**Equus caballus ARHGEF1 – Rho guanine nucleotide exchange factor 1**

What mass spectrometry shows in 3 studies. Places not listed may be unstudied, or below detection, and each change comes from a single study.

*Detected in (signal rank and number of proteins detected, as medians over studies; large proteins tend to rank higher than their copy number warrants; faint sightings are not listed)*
- articular cartilage [#760 of 3000 (1 study)]
- myofibroblasts [#1800 of 3200 (1 study)]
- common digital extensor tendon [#2600 of 3800 (1 study)]
- superficial digital flexor tendon [#2900 of 4600 (1 study)]